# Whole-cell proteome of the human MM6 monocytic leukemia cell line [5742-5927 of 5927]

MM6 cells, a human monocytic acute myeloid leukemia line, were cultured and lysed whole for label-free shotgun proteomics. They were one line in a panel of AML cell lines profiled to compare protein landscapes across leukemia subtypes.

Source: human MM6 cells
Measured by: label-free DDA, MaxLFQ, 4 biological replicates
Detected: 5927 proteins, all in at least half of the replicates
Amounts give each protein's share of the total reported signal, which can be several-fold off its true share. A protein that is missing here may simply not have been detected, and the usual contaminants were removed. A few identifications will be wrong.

| Rank | Symbol | Protein name | Share (ppm) | Seen in |
| --- | --- | --- | --- | --- |
| 5742 | SPAG1 | Sperm-associated antigen 1 | 2.7 | 3/4 |
| 5743 | YY2 | Transcription factor YY2 | 2.7 | 4/4 |
| 5744 | DTWD1 | tRNA-uridine aminocarboxypropyltransferase 1 | 2.7 | 4/4 |
| 5745 | ZZZ3 | ZZ-type zinc finger-containing protein 3 | 2.7 | 3/4 |
| 5746 | SIRT3 | NAD-dependent protein deacetylase sirtuin-3, mitochondrial | 2.6 | 4/4 |
| 5747 | EAF1 | ELL-associated factor 1 | 2.6 | 2/4 |
| 5748 | MACROH2A2 | Core histone macro-H2A.2 | 2.6 | 2/4 |
| 5749 | GNA11 | Guanine nucleotide-binding protein subunit alpha-11 | 2.6 | 2/4 |
| 5750 | MCL1 | Induced myeloid leukemia cell differentiation protein Mcl-1 | 2.6 | 4/4 |
| 5751 | RAB2B | Ras-related protein Rab-2B | 2.6 | 2/4 |
| 5752 | DPYD | Dihydropyrimidine dehydrogenase [NADP(+)] | 2.6 | 2/4 |
| 5753 | ATF6 | Cyclic AMP-dependent transcription factor ATF-6 alpha | 2.5 | 3/4 |
| 5754 | DTL | Denticleless protein homolog | 2.5 | 2/4 |
| 5755 | PIEZO1 | Piezo-type mechanosensitive ion channel component 1 | 2.5 | 2/4 |
| 5756 | HSDL1 | Inactive hydroxysteroid dehydrogenase-like protein 1 | 2.5 | 2/4 |
| 5757 | CAVIN2 | Caveolae-associated protein 2 | 2.5 | 2/4 |
| 5758 | SDHD | Succinate dehydrogenase [ubiquinone] cytochrome b small subunit, mitochondrial | 2.5 | 2/4 |
| 5759 | WDR13 | WD repeat-containing protein 13 | 2.5 | 2/4 |
| 5760 | PCYOX1L | Prenylcysteine oxidase 1-like | 2.5 | 3/4 |
| 5761 | ARB2A | Cotranscriptional regulator ARB2A | 2.5 | 2/4 |
| 5762 | ARID4A | AT-rich interactive domain-containing protein 4A | 2.5 | 2/4 |
| 5763 | POP7 | Ribonuclease P protein subunit p20 | 2.4 | 2/4 |
| 5764 | CDKN2AIPNL | CDKN2AIP N-terminal-like protein | 2.4 | 2/4 |
| 5765 | JADE2 | E3 ubiquitin-protein ligase Jade-2 | 2.4 | 2/4 |
| 5766 | FNDC3A | Fibronectin type-III domain-containing protein 3A | 2.4 | 2/4 |
| 5767 | ARHGAP12 | Rho GTPase-activating protein 12 | 2.4 | 3/4 |
| 5768 | DVL3 | Segment polarity protein dishevelled homolog DVL-3 | 2.4 | 2/4 |
| 5769 | SLC35B3 | Adenosine 3'-phospho 5'-phosphosulfate transporter 2 | 2.4 | 4/4 |
| 5770 | IKBKE | Inhibitor of nuclear factor kappa-B kinase subunit epsilon | 2.4 | 2/4 |
| 5771 | PCTP | Phosphatidylcholine transfer protein | 2.4 | 2/4 |
| 5772 | HCK | Tyrosine-protein kinase HCK | 2.4 | 4/4 |
| 5773 | PTAR1 | Protein prenyltransferase alpha subunit repeat-containing protein 1 | 2.3 | 4/4 |
| 5774 | POP5 | Ribonuclease P/MRP protein subunit POP5 | 2.3 | 2/4 |
| 5775 | YIF1B | Protein YIF1B | 2.3 | 2/4 |
| 5776 | FRY | Protein furry homolog | 2.3 | 2/4 |
| 5777 | PHYH | Phytanoyl-CoA dioxygenase, peroxisomal | 2.3 | 2/4 |
| 5778 | RAB23 | Ras-related protein Rab-23 | 2.3 | 2/4 |
| 5779 | ABHD5 | 1-acylglycerol-3-phosphate O-acyltransferase ABHD5 | 2.3 | 3/4 |
| 5780 | C9orf40 | Uncharacterized protein C9orf40 | 2.3 | 2/4 |
| 5781 | SLC25A15 | Mitochondrial ornithine transporter 1 | 2.3 | 3/4 |
| 5782 | PER2 | Period circadian protein homolog 2 | 2.2 | 2/4 |
| 5783 | MAP4K1 | Mitogen-activated protein kinase kinase kinase kinase 1 | 2.2 | 3/4 |
| 5784 | TEFM | Transcription elongation factor, mitochondrial | 2.2 | 2/4 |
| 5785 | SPPL2B | Signal peptide peptidase-like 2B | 2.2 | 2/4 |
| 5786 | ZNF460 | Zinc finger protein 460 | 2.2 | 2/4 |
| 5787 | CSNK1G1 | Casein kinase I isoform gamma-1 | 2.2 | 4/4 |
| 5788 | SLC20A2 | Sodium-dependent phosphate transporter 2 | 2.2 | 2/4 |
| 5789 | GSPT2 | Eukaryotic peptide chain release factor GTP-binding subunit ERF3B | 2.2 | 4/4 |
| 5790 | NPAT | Protein NPAT | 2.2 | 2/4 |
| 5791 | NEK4 | Serine/threonine-protein kinase Nek4 | 2.2 | 2/4 |
| 5792 | POTEE | POTE ankyrin domain family member E | 2.2 | 2/4 |
| 5793 | TSC1 | Hamartin | 2.2 | 2/4 |
| 5794 | JAK3 | Tyrosine-protein kinase JAK3 | 2.1 | 3/4 |
| 5795 | ZDHHC20 | Palmitoyltransferase ZDHHC20 | 2.1 | 2/4 |
| 5796 | FBXL6 | F-box/LRR-repeat protein 6 | 2.1 | 2/4 |
| 5797 | OSBPL2 | Oxysterol-binding protein-related protein 2 | 2.1 | 2/4 |
| 5798 | SSBP3 | Single-stranded DNA-binding protein 3 | 2.1 | 3/4 |
| 5799 | AGAP2 | Arf-GAP with GTPase, ANK repeat and PH domain-containing protein 2 | 2.1 | 2/4 |
| 5800 | POT1 | Protection of telomeres protein 1 | 2.1 | 3/4 |
| 5801 | RAD51AP1 | RAD51-associated protein 1 | 2.1 | 2/4 |
| 5802 | FLVCR1 | Choline/ethanolamine transporter FLVCR1 | 2.1 | 2/4 |
| 5803 | LRCH1 | Leucine-rich repeat and calponin homology domain-containing protein 1 | 2 | 2/4 |
| 5804 | TRPV2 | Transient receptor potential cation channel subfamily V member 2 | 2 | 2/4 |
| 5805 | NACC2 | Nucleus accumbens-associated protein 2 | 2 | 2/4 |
| 5806 | TLR9 | Toll-like receptor 9 | 2 | 2/4 |
| 5807 | CD1D | Antigen-presenting glycoprotein CD1d | 2 | 2/4 |
| 5808 | MSL2 | E3 ubiquitin-protein ligase MSL2 | 1.9 | 2/4 |
| 5809 | RNF149 | E3 ubiquitin-protein ligase RNF149 | 1.9 | 3/4 |
| 5810 | LYRM2 | LYR motif-containing protein 2 | 1.9 | 2/4 |
| 5811 | C1orf43 | Protein C1orf43 | 1.9 | 3/4 |
| 5812 | RICTOR | Rapamycin-insensitive companion of mTOR | 1.9 | 2/4 |
| 5813 | SLC30A9 | Proton-coupled zinc antiporter SLC30A9, mitochondrial | 1.9 | 2/4 |
| 5814 | TPCN1 | Two pore channel protein 1 | 1.9 | 2/4 |
| 5815 | NTHL1 | Endonuclease III-like protein 1 | 1.9 | 2/4 |
| 5816 | BCL2L12 | Bcl-2-like protein 12 | 1.9 | 2/4 |
| 5817 | FGD4 | FYVE, RhoGEF and PH domain-containing protein 4 | 1.9 | 2/4 |
| 5818 | SSBP4 | Single-stranded DNA-binding protein 4 | 1.9 | 3/4 |
| 5819 | ZNF217 | Zinc finger protein 217 | 1.9 | 2/4 |
| 5820 | TMEM223 | Transmembrane protein 223 | 1.9 | 2/4 |
| 5821 | RPS6KA5 | Ribosomal protein S6 kinase alpha-5 | 1.9 | 2/4 |
| 5822 | TANC1 | Protein TANC1 | 1.9 | 4/4 |
| 5823 | FASTKD3 | FAST kinase domain-containing protein 3, mitochondrial | 1.8 | 2/4 |
| 5824 | SLC35A1 | CMP-sialic acid transporter | 1.8 | 2/4 |
| 5825 | RXRA | Retinoic acid receptor RXR-alpha | 1.8 | 2/4 |
| 5826 | ANAPC16 | Anaphase-promoting complex subunit 16 | 1.8 | 2/4 |
| 5827 | ZNF672 | Zinc finger protein 672 | 1.8 | 2/4 |
| 5828 | TNFRSF10A | Tumor necrosis factor receptor superfamily member 10A | 1.8 | 4/4 |
| 5829 | MEFV | Pyrin | 1.8 | 2/4 |
| 5830 | ZFTRAF1 | Zinc finger TRAF-type-containing protein 1 | 1.8 | 2/4 |
| 5831 | METTL15 | 12S rRNA N(4)-cytidine methyltransferase METTL15 | 1.8 | 2/4 |
| 5832 | KDM8 | Bifunctional peptidase and arginyl-hydroxylase JMJD5 | 1.7 | 3/4 |
| 5833 | PSTPIP1 | Proline-serine-threonine phosphatase-interacting protein 1 | 1.7 | 2/4 |
| 5834 | HOXA13 | Homeobox protein Hox-A13 | 1.7 | 2/4 |
| 5835 | DSCC1 | Sister chromatid cohesion protein DCC1 | 1.7 | 2/4 |
| 5836 | ATPAF2 | ATP synthase mitochondrial F1 complex assembly factor 2 | 1.7 | 2/4 |
| 5837 | DOCK1 | Dedicator of cytokinesis protein 1 | 1.7 | 2/4 |
| 5838 | MRTFB | Myocardin-related transcription factor B | 1.7 | 2/4 |
| 5839 | MTG2 | Mitochondrial ribosome-associated GTPase 2 | 1.7 | 2/4 |
| 5840 | ASXL1 | Polycomb group protein ASXL1 | 1.7 | 2/4 |
| 5841 | ZNHIT3 | Zinc finger HIT domain-containing protein 3 | 1.6 | 2/4 |
| 5842 | INTS6L | Integrator complex subunit 6-like | 1.6 | 2/4 |
| 5843 | FUT8 | Alpha-(1,6)-fucosyltransferase | 1.6 | 2/4 |
| 5844 | TBL1X | F-box-like/WD repeat-containing protein TBL1X | 1.6 | 2/4 |
| 5845 | RMI1 | RecQ-mediated genome instability protein 1 | 1.6 | 2/4 |
| 5846 | NAT14 | Probable N-acetyltransferase 14 | 1.6 | 2/4 |
| 5847 | LETMD1 | LETM1 domain-containing protein 1 | 1.6 | 2/4 |
| 5848 | CASP9 | Caspase-9 | 1.6 | 2/4 |
| 5849 | TTC7A | Tetratricopeptide repeat protein 7A | 1.6 | 2/4 |
| 5850 | MAP3K2 | Mitogen-activated protein kinase kinase kinase 2 | 1.6 | 2/4 |
| 5851 | CTDSP1 | Carboxy-terminal domain RNA polymerase II polypeptide A small phosphatase 1 | 1.6 | 2/4 |
| 5852 | ZNF689 | Zinc finger protein 689 | 1.6 | 3/4 |
| 5853 | SLC30A5 | Proton-coupled zinc antiporter SLC30A5 | 1.6 | 2/4 |
| 5854 | PLCL2 | Inactive phospholipase C-like protein 2 | 1.6 | 2/4 |
| 5855 | APP | Amyloid-beta precursor protein | 1.6 | 2/4 |
| 5856 | PDF | Peptide deformylase, mitochondrial | 1.6 | 2/4 |
| 5857 | TPRN | Taperin | 1.6 | 2/4 |
| 5858 | FBXL19 | F-box/LRR-repeat protein 19 | 1.6 | 2/4 |
| 5859 | OBSL1 | Obscurin-like protein 1 | 1.5 | 2/4 |
| 5860 | TRMU | Mitochondrial tRNA-specific 2-thiouridylase 1 | 1.5 | 2/4 |
| 5861 | CENPN | Centromere protein N | 1.5 | 2/4 |
| 5862 | FBXO28 | F-box only protein 28 | 1.5 | 2/4 |
| 5863 | ZCCHC4 | rRNA N(6)-adenosine-methyltransferase ZCCHC4 | 1.5 | 2/4 |
| 5864 | GLCCI1 | Glucocorticoid-induced transcript 1 protein | 1.5 | 2/4 |
| 5865 | PDK3 | [Pyruvate dehydrogenase (acetyl-transferring)] kinase isozyme 3, mitochondrial | 1.5 | 2/4 |
| 5866 | ANAPC10 | Anaphase-promoting complex subunit 10 | 1.5 | 2/4 |
| 5867 | LRRC1 | Leucine-rich repeat-containing protein 1 | 1.5 | 2/4 |
| 5868 | ASB1 | Ankyrin repeat and SOCS box protein 1 | 1.5 | 2/4 |
| 5869 | IL1B | Interleukin-1 beta | 1.5 | 2/4 |
| 5870 | CXCR2 | C-X-C chemokine receptor type 2 | 1.4 | 3/4 |
| 5871 | ZBTB34 | Zinc finger and BTB domain-containing protein 34 | 1.4 | 2/4 |
| 5872 | PALD1 | Paladin | 1.4 | 2/4 |
| 5873 | SH3PXD2B | SH3 and PX domain-containing protein 2B | 1.4 | 2/4 |
| 5874 | ROGDI | Protein rogdi homolog | 1.4 | 2/4 |
| 5875 | PORCN | Protein-serine O-palmitoleoyltransferase porcupine | 1.4 | 2/4 |
| 5876 | ZCCHC9 | Zinc finger CCHC domain-containing protein 9 | 1.4 | 2/4 |
| 5877 | SEL1L3 | Protein sel-1 homolog 3 | 1.4 | 2/4 |
| 5878 | GLRX2 | Glutaredoxin-2, mitochondrial | 1.4 | 2/4 |
| 5879 | TTF1 | Transcription termination factor 1 | 1.4 | 2/4 |
| 5880 | FAM117A | Protein FAM117A | 1.3 | 2/4 |
| 5881 | GNA15 | Guanine nucleotide-binding protein subunit alpha-15 | 1.3 | 2/4 |
| 5882 | NANP | N-acylneuraminate-9-phosphatase | 1.3 | 2/4 |
| 5883 | DNM1 | Dynamin-1 | 1.3 | 2/4 |
| 5884 | NOTCH2 | Neurogenic locus notch homolog protein 2 | 1.3 | 2/4 |
| 5885 | HYCC2 | Hyccin 2 | 1.3 | 2/4 |
| 5886 | METAP1D | Methionine aminopeptidase 1D, mitochondrial | 1.3 | 2/4 |
| 5887 | DDAH1 | N(G),N(G)-dimethylarginine dimethylaminohydrolase 1 | 1.3 | 2/4 |
| 5888 | AHDC1 | Transcription factor Gibbin | 1.3 | 2/4 |
| 5889 | PDCD7 | Programmed cell death protein 7 | 1.3 | 2/4 |
| 5890 | ABL2 | Tyrosine-protein kinase ABL2 | 1.2 | 2/4 |
| 5891 | LARP1B | La-related protein 1B | 1.2 | 2/4 |
| 5892 | PPFIBP2 | Liprin-beta-2 | 1.2 | 2/4 |
| 5893 | GNPDA2 | Glucosamine-6-phosphate deaminase 2 | 1.2 | 2/4 |
| 5894 | ASPM | Abnormal spindle-like microcephaly-associated protein | 1.2 | 2/4 |
| 5895 | AUH | Methylglutaconyl-CoA hydratase, mitochondrial | 1.2 | 2/4 |
| 5896 | SP110 | Sp110 nuclear body protein | 1.2 | 2/4 |
| 5897 | TXNDC11 | Thioredoxin domain-containing protein 11 | 1.2 | 2/4 |
| 5898 | PPP1R3D | Protein phosphatase 1 regulatory subunit 3D | 1.2 | 2/4 |
| 5899 | CYLD | Ubiquitin carboxyl-terminal hydrolase CYLD | 1.2 | 2/4 |
| 5900 | GATAD1 | GATA zinc finger domain-containing protein 1 | 1.2 | 2/4 |
| 5901 | PANK1 | Pantothenate kinase 1 | 1.1 | 2/4 |
| 5902 | ITGA7 | Integrin alpha-7 | 1.1 | 2/4 |
| 5903 | SOWAHD | Ankyrin repeat domain-containing protein SOWAHD | 1.1 | 2/4 |
| 5904 | POLM | DNA-directed DNA/RNA polymerase mu | 1.1 | 2/4 |
| 5905 | GBP1 | Guanylate-binding protein 1 | 1.1 | 2/4 |
| 5906 | DUSP22 | Dual specificity protein phosphatase 22 | 1 | 2/4 |
| 5907 | SIGIRR | Single Ig IL-1-related receptor | 1 | 2/4 |
| 5908 | ZBTB21 | Zinc finger and BTB domain-containing protein 21 | 1 | 2/4 |
| 5909 | H7C417 | CRAL-TRIO domain-containing protein | 1 | 2/4 |
| 5910 | YPEL5 | Protein yippee-like 5 | 0.99 | 2/4 |
| 5911 | FBXO11 | F-box only protein 11 | 0.99 | 2/4 |
| 5912 | MTMR2 | Phosphatidylinositol-3,5-bisphosphate 3-phosphatase MTMR2 | 0.99 | 2/4 |
| 5913 | CTSW | Cathepsin W | 0.98 | 2/4 |
| 5914 | GAN | Gigaxonin | 0.97 | 2/4 |
| 5915 | BRCA1 | Breast cancer type 1 susceptibility protein | 0.96 | 2/4 |
| 5916 | NTAQ1 | Protein N-terminal glutamine amidohydrolase | 0.95 | 2/4 |
| 5917 | ATG4C | Cysteine protease ATG4C | 0.94 | 2/4 |
| 5918 | DHRS11 | Dehydrogenase/reductase SDR family member 11 | 0.88 | 2/4 |
| 5919 | MTMR10 | Myotubularin-related protein 10 | 0.87 | 2/4 |
| 5920 | TRAPPC6A | Trafficking protein particle complex subunit 6A | 0.78 | 2/4 |
| 5921 | MAPK7 | Mitogen-activated protein kinase 7 | 0.78 | 2/4 |
| 5922 | TMEM50A | Transmembrane protein 50A | 0.71 | 2/4 |
| 5923 | HSF2 | Heat shock factor protein 2 | 0.68 | 2/4 |
| 5924 | IFT57 | Intraflagellar transport protein 57 homolog | 0.61 | 2/4 |
| 5925 | ELAVL2/ELAVL4 | ELAV-like protein 2 | 0.6 | 2/4 |
| 5926 | GBP5 | Guanylate-binding protein 5 | 0.58 | 2/4 |
| 5927 | TRAF3IP1 | TRAF3-interacting protein 1 | 0.47 | 2/4 |